## Caenorhabditis elegans CELE_Y17G7B.3 hydroxyacylglutathione hydrolase

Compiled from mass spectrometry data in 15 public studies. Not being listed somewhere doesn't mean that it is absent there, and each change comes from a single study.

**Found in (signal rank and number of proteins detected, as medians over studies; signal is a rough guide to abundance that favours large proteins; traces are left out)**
- dauer larva [no. 1100 of 3100 (1 study)]
- whole animal [no. 1800 of 4300 (3 studies, 1100 to 3000)]
- whole body [no. 2300 of 5100 (3 studies, 1300 to 2500)]
- whole organism [no. 2300 of 4500 (5 studies, 1400 to 2800)]
- young adult [no. 2500 of 5200 (2 studies, 2100 to 2900)]
- larva [no. 2000 of 3300 (1 study)]

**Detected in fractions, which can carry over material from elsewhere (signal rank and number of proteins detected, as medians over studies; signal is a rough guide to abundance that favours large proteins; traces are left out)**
- whole-animal lysate, soluble fraction [no. 1100 of 4000 (1 study)]

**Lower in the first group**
- L3 larvae (exiting dauer) vs dauer larvae, in whole daf-2(e1370) mutant Caenorhabditis elegans larvae: 6.9× (n=3)